## Complex I assembly factor ACAD9, mitochondrial (acad9), Danio rerio [F1QIL6]

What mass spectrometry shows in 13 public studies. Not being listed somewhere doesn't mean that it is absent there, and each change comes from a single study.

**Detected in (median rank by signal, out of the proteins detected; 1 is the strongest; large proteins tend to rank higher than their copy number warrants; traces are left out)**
* ventricle [no. 170 of 5000 (1 study)]
* atrium [no. 220 of 5300 (1 study)]
* heart [no. 250 of 1200 (1 study)]
* gastrointestinal tract [no. 320 of 1700 (1 study)]
* PAC2 cells [no. 760 of 6400 (1 study)]
* larva [no. 780 of 6000 (1 study)]
* sperm [no. 840 of 4700 (1 study)]
* liver [no. 750 of 3000 (2 studies, 380 to 1100)]
* heart atrium [no. 550 of 830 (1 study)]
* larval trunk [no. 1800 of 5700 (1 study)]
* endothelial cells [no. 1300 of 2000 (1 study)]
* eye [no. 1700 of 2700 (1 study)]

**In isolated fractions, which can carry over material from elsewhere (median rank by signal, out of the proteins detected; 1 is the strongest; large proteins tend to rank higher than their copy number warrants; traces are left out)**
* skeletal muscle, mitochondria [no. 190 of 1100 (1 study)]